A0A5G2Q7F8 Ig-like domain-containing protein, Sus scrofa

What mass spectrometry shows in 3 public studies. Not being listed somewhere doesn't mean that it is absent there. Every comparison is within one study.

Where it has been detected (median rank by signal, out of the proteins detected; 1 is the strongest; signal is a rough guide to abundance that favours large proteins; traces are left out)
  cerebrospinal fluid — rank 160 of 740 (1 study)
  blood serum — rank 130 of 320 (1 study)

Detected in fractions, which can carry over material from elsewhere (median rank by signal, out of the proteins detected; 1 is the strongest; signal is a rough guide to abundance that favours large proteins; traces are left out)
  blood plasma, depleted of abundant proteins — rank 43 of 1100 (1 study)